# 2-amino-3,7-dideoxy-D-threo-hept-6-ulosonate synthase (fba2) in Haloferax volcanii

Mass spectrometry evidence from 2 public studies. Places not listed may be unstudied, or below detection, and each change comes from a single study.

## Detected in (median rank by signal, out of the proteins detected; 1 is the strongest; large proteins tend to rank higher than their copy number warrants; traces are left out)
cultured cells — no. 150 of 2200 (1 study)

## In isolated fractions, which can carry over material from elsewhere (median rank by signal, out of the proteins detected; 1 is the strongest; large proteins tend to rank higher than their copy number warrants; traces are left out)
cultured cells, soluble fraction — no. 190 of 2200 (1 study)
cultured cells, membranes — no. 360 of 2200 (1 study)